**Homo sapiens MYL1 (Myosin light chain 1/3, skeletal muscle isoform)**

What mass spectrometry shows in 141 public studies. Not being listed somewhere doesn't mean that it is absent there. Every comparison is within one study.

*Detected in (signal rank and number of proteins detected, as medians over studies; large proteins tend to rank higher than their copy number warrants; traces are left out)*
- type 2 skeletal muscle fibers | no. 4 of 1900 (1 study)
- skeletal muscle fibers | no. 6 of 2200 (7 studies, 2 to 22)
- soleus muscle | no. 18 of 4700 (2 studies, 12 to 23)
- skeletal muscle | no. 12 of 2100 (17 studies, middle half 6 to 14)
- type 1 skeletal muscle fibers | no. 12 of 1900 (1 study)
- muscle-tendon tissue | no. 24 of 3000 (1 study)
- Huh7 xenograft tumor (Homo sapiens with Mus musculus) | no. 71 of 4400 (1 study)
- anus | no. 110 of 2600 (1 study)
- stool | no. 60 of 370 (1 study)
- skeletal muscle organoids | no. 99 of 920 (1 study)
- thyroid | no. 180 of 2200 (1 study)
- heart | no. 270 of 3200 (2 studies, 240 to 310)
- oral squamous cell carcinoma tissue | no. 200 of 1700 (1 study)
- carotid atherosclerotic plaque | no. 360 of 4400 (1 study)
- interventricular septum | no. 400 of 5400 (1 study)
- skeletal muscle interstitial fluid | no. 120 of 380 (1 study)
- palmar fascia | no. 80 of 160 (1 study)
- oral squamous cell carcinoma | no. 440 of 4600 (1 study)
- myotubes | no. 330 of 2300 (2 studies, 110 to 550)
- outer annulus fibrosus | no. 270 of 1500 (1 study)
- iPSC-derived myoblasts | no. 530 of 5700 (1 study)
- iPSC-derived skeletal muscle cells | no. 240 of 1200 (1 study)
- SEM cells | no. 670 of 8100 (1 study)
- teratoma | no. 450 of 3400 (1 study)
- feces (microbial community with Homo sapiens) | no. 220 of 820 (3 studies, 85 to 230)
- nucleus pulposus | no. 230 of 830 (1 study)
- MO3.13 cells | no. 340 of 1600 (3 studies, 280 to 750)
- inner annulus fibrosus | no. 280 of 970 (1 study)
- sural nerve | no. 300 of 920 (1 study)
- femoral artery | no. 640 of 3600 (1 study)
- stem cell-derived cardiomyocyte aggregates | no. 680 of 4000 (1 study)
- NP/inner annulus fibrosus | no. 350 of 990 (1 study)
- aortic smooth muscle cells | no. 830 of 5300 (1 study)
- myoblasts (Homo sapiens with Zika virus) | no. 660 of 3300 (1 study)
- ovarian tumor | no. 1000 of 7300 (1 study)
- myoblasts | no. 640 of 2700 (2 studies, 580 to 710)
- head and neck squamous cell carcinoma tumor | no. 1200 of 9200 (1 study)
- nasal mucosa | no. 390 of 860 (1 study)
- Caki-1 cells | no. 640 of 2200 (1 study)
- meninges | no. 740 of 2400 (1 study)
- thyroid gland | no. 1000 of 4000 (1 study)
- mesenchymal stem cells | no. 1200 of 5400 (2 studies, 1100 to 1300)
- adipose tissue mast cells | no. 890 of 3000 (1 study)
- Merkel cell carcinoma xenograft tumor (Homo sapiens with Mus musculus) | no. 1700 of 11000 (1 study)
- surgical drain fluid | no. 690 of 1700 (1 study)
- carotid artery | no. 780 of 2200 (1 study)
- visceral adipose tissue | no. 770 of 2000 (2 studies, 760 to 790)
- colorectal tumor | no. 1400 of 7000 (2 studies, 1300 to 1600)
- skull bone marrow | no. 1100 of 4300 (1 study)
- kidney organoids | no. 1100 of 3500 (1 study)
- meningioma | no. 920 of 2100 (1 study)
- sputum | no. 1000 of 2600 (1 study)
- substantia nigra | no. 1500 of 5200 (1 study)
- drain fluid | no. 740 of 1300 (1 study)
- Ewing sarcoma xenograft tumors (Homo sapiens with Mus musculus) | no. 1700 of 5600 (1 study)
- skin mast cells | no. 1300 of 2900 (1 study)
- melanoma tumor | no. 1200 of 2700 (1 study)
- iPSC-derived cardiomyocytes | no. 1900 of 6400 (2 studies, 66 to 3700)
- skull | no. 1600 of 4200 (2 studies, 1100 to 2000)
- pelvis | no. 1800 of 5400 (1 study)
- exocrine pancreas | no. 2000 of 6700 (1 study)
- peripheral blood leukemia cells | no. 1900 of 5600 (2 studies, 1500 to 2200)
- JSQ-3 cells | no. 1400 of 3300 (1 study)
- tear fluid | no. 1200 of 2400 (2 studies, 750 to 1700)
- cardiac organoids | no. 1900 of 5200 (2 studies, 1800 to 1900)
- skeletal muscle myotubes | no. 1500 of 3600 (1 study)
- SK-N-BE(2) cells | no. 2400 of 7600 (1 study)
- RD cells (Homo sapiens with Enterovirus A71) | no. 1400 of 2600 (1 study)
- peripheral blood AML blasts | no. 2100 of 5500 (1 study)
- RH36 cells | no. 1900 of 4300 (1 study)
- decidua | no. 1300 of 1900 (1 study)
- choroid plexus organoids | no. 2500 of 6300 (1 study)
- RD cells | no. 2800 of 7700 (2 studies)
- melanoma | no. 2700 of 7300 (1 study)
- cortical organoids | no. 2200 of 4800 (1 study)
- transplanted colon organoids | no. 2200 of 4700 (1 study)
- midbrain organoids | no. 2600 of 6300 (1 study)
- SQ20B cells | no. 1900 of 3200 (1 study)
- gingival fibroblasts (Homo sapiens with Human alphaherpesvirus 1) | no. 2400 of 5200 (1 study)
- SCC61 cells | no. 2000 of 3300 (1 study)
- colon goblet cells | no. 2800 of 6800 (1 study)
- colon organoids | no. 3100 of 7500 (1 study)
- lung | no. 2900 of 6600 (2 studies, 1600 to 4300)
- pancreatic islets | no. 3000 of 6900 (1 study)
- microglia | no. 3200 of 7200 (1 study)
- pelvis bone marrow | no. 2800 of 5500 (1 study)
- coronary artery smooth muscle cells | no. 2300 of 3400 (1 study)
- U251 cells | no. 2400 of 3600 (1 study)
- keratinocytes | no. 2900 of 4900 (1 study)
- pancreatic stroma | no. 3000 of 5300 (1 study)
- stratum corneum | no. 2400 of 3500 (1 study)
- GAMG cells | no. 3400 of 6600 (1 study)
- HSMM-C3 cells | no. 2900 of 4100 (1 study)
- iPSC-derived retinal pigment epithelium | no. 4000 of 7600 (1 study)
- iPSC-derived endothelial cells | no. 3900 of 6700 (1 study)
- retinal pigment epithelium | no. 4000 of 7100 (1 study)
- CD34+ hematopoietic stem/progenitor cells | no. 4000 of 7000 (1 study)
- cancer cell lines | no. 4100 of 7300 (1 study)
- luminal progenitor cells | no. 3700 of 5800 (1 study)
- pleura | no. 3700 of 5500 (1 study)
- anterior lens capsule | no. 3800 of 5500 (1 study)
- Huh7 cells | no. 4400 of 7400 (1 study)
- breast tumor | no. 4400 of 6700 (1 study)

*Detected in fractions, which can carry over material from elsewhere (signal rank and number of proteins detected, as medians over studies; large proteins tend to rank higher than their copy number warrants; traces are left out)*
- skeletal muscle, mitochondria-enriched fraction | no. 5 of 1100 (1 study)
- myotubes, culture medium | no. 75 of 2500 (1 study)
- MCF-12F cells, mitochondria | no. 130 of 2100 (1 study)
- MDA-MB-231 cells, mitochondria | no. 170 of 2100 (1 study)
- T47D cells, mitochondria | no. 260 of 2100 (1 study)
- iPSC-derived astrocytes, extracellular vesicles (Homo sapiens with JC polyomavirus) | no. 430 of 3600 (1 study)
- breast cancer cell lines, culture medium | no. 290 of 1500 (1 study)
- iPSC-derived astrocytes, extracellular vesicles | no. 560 of 3600 (1 study)
- virions (Human betaherpesvirus 5 with Homo sapiens) | no. 520 of 2800 (1 study)
- A549 cells, late endosomes (Homo sapiens with Influenza A virus) | no. 860 of 7200 (1 study)
- frontal cortex, sarkosyl-insoluble fraction | no. 510 of 2100 (1 study)
- HIPEC cells, extracellular vesicles | no. 630 of 2200 (1 study)
- neuroblastoma xenograft, plasma membrane | no. 1200 of 4400 (1 study)

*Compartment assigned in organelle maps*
- endoplasmic reticulum | MRC-5 cells, fibroblasts
- lysosome | MRC-5 cells, fibroblasts
- cytosol | SGBS adipocytes, SGBS preadipocytes

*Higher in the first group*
- NDUFB10 knockout vs wild type, in human HEK293T cells: 1.5-fold (n=3)
- testosterone, follistatin and myokine cocktail combined vs untreated, in human embryonic stem cell-derived skeletal muscle myotubes (GENEA016 line) differentiated in culture: 2.8-fold (n=3)
- follistatin vs untreated, in human embryonic stem cell-derived skeletal muscle myotubes (GENEA016 line) differentiated in culture: 3.3-fold (n=3)
- day 60 vs day 5 of maturation, wild type, in human iPSC-derived cardiomyocytes: 6.8-fold (n=3)
- iPSC-derived endothelial cells (day 21) vs undifferentiated iPSCs, in human iPSC-derived endothelial cells vs human induced pluripotent stem cells: 2.7-fold (n=3)
- differentiation day 2 (48 h) vs proliferating myoblasts (day -1), in immortalized human KM155C25 skeletal muscle satellite cells: 1.8-fold (n=3)
- differentiation day 3 (72 h) vs proliferating myoblasts (day -1), in immortalized human KM155C25 skeletal muscle satellite cells: 3.1-fold (n=3)
- differentiation day 4 (96 h) vs proliferating myoblasts (day -1), in immortalized human KM155C25 skeletal muscle satellite cells: 5.8-fold (n=3)
- PMA (96 h) vs untreated, in human MO3.13 oligodendroglial cell line: 7.3-fold (n=3)
- PMA vs untreated, in human MO3.13 oligodendroglial cell line: 3.2-fold (n=3)
- IGF1 supplementation vs none, day 3 of differentiation, in primary human myotubes differentiated in culture from skeletal muscle myoblasts in serum-free medium: 3.2-fold (n=4)
- IGF1 supplementation vs none, day 5 of differentiation, in primary human myotubes differentiated in culture from skeletal muscle myoblasts in serum-free medium: 7.8-fold (n=4)
- IGF1 supplementation vs none, day 7 of differentiation, in primary human myotubes differentiated in culture from skeletal muscle myoblasts in serum-free medium: 5.2-fold (n=4)
- IGF1 supplementation vs none, day 8 of differentiation, in primary human myotubes differentiated in culture from skeletal muscle myoblasts in serum-free medium: 7.8-fold (n=4); this study has 4 more such comparisons
- STAU1 knockdown vs control, in human RD embryonal rhabdomyosarcoma cells: 2.5-fold (n=3)
- palbociclib 6 days vs 2 days, in human RPE1 cells arrested in G1 with palbociclib: 1.6-fold (n=3)
- leiomyosarcoma vs undifferentiated pleomorphic sarcoma, in formalin-fixed paraffin-embedded soft tissue sarcoma tumours from patients: 2.3-fold (n=10)

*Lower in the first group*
- 12 h after enzymatic dissociation vs undissociated monolayer, in human induced pluripotent stem cell-derived retinal pigment epithelium monolayers: 1.6-fold (n=3)
- 48 h after enzymatic dissociation vs undissociated monolayer, in human induced pluripotent stem cell-derived retinal pigment epithelium monolayers: 1.4-fold (n=3)
- long-term endurance training vs untrained, in men, in vastus lateralis skeletal muscle of adult men: 1.3-fold (n=9)

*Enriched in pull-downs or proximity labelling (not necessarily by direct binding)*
- anti-TBC1D4 pull-down (basal) vs control IgG, in anti-TBC1D4 immunoprecipitates from human skeletal muscle: 3.8-fold (n=4)
- anti-TBC1D4 pull-down (insulin-stimulated) vs control IgG, in anti-TBC1D4 immunoprecipitates from human skeletal muscle: 4.4-fold (n=4)

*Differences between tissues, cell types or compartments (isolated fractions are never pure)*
- nucleus vs cytosol, resting cells, in Homo sapiens CD4+ T cells: 5.4-fold lower (n=3)
- membrane/organelle fraction vs cytosol, resting cells, in Homo sapiens CD4+ T cells: 3.3-fold lower (n=3)
- FOXJ1-positive vs FOXJ1-negative epithelium, in laser-microdissected epithelial cells from human fallopian tube lesions and high-grade serous carcinoma: 1.5-fold lower (n=25)
- immortalized HCMEC/D3 cells vs primary HBMVEC, in Homo sapiens: 1.7-fold higher (n=3)
- HUVECs vs iPSCs, in Homo sapiens: 3.2-fold higher (n=3)
- blood vessels vs alveoli, in laser-microdissected formalin-fixed paraffin-embedded lung sections from people with idiopathic pulmonary fibrosis: 4.9-fold higher (n=3)
- islets vs exocrine tissue, non-pregnant, in Homo sapiens: 1.6-fold lower (n=6)
- type II vs type I fibers, before training, in Homo sapiens skeletal muscle: 2.9-fold higher (n=12)
- type II vs type I fibers, before training, in Homo sapiens skeletal muscle: 2.6-fold higher (n=12)
- fast-twitch vs slow-twitch fibers, before training, in Homo sapiens skeletal muscle fibers: 2.7-fold higher (n=5)
- large extracellular vesicles vs cell lysate, in human SW480 colorectal cancer cells: 3-fold higher (n=3)
- small membrane-bound remnants vs cell lysate, in human SW480 colorectal cancer cells: 2.1-fold higher (n=3)
- small extracellular vesicles vs cell lysate, in human SW620 colorectal cancer cells: 3.2-fold higher (n=3)
- large extracellular vesicles vs cell lysate, in human SW620 colorectal cancer cells: 3.3-fold higher (n=3)
- small membrane-bound remnants vs cell lysate, in human SW620 colorectal cancer cells: 2.4-fold higher (n=3)
- type 2 vs type 1 fibres, before training, in Homo sapiens: 2.5-fold higher (n=4)